# TRAES_3BF023000050CFD_c1 – Aspartate aminotransferase, Triticum aestivum

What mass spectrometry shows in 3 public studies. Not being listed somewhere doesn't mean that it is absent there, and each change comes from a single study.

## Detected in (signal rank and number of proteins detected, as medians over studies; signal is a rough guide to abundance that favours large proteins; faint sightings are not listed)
endosperm transfer cells: no. 49 of 900 (1 study)
starchy endosperm: no. 100 of 830 (1 study)
aleurone: no. 130 of 810 (1 study)
sub-aleurone: no. 160 of 710 (1 study)
root: no. 2000 of 6100 (1 study)
leaf: no. 2000 of 4100 (1 study)